Title: Zea mays LOC100281110, Eukaryotic translation initiation factor 3 subunit I [B6SSB6]

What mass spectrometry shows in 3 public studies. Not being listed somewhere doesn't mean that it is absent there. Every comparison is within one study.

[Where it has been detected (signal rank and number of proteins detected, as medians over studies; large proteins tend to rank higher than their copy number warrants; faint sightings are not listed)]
  root (Zea mays with Herbaspirillum seropedicae)	rank 560 of 1000 (1 study)
  root	rank 860 of 2200 (1 study)
  leaf	rank 980 of 1500 (1 study)